== Cytochrome c oxidase subunit 4, mitochondrial (cox-4), Neurospora crassa [P06809] ==

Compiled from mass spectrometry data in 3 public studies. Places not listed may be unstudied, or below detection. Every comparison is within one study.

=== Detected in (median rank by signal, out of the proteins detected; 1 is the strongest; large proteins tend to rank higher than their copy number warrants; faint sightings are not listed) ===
- cultured cells  rank 670 of 3200 (2 studies, 460 to 880)
- conidia  rank 1900 of 3600 (1 study)
- mycelium  rank 1900 of 3600 (1 study)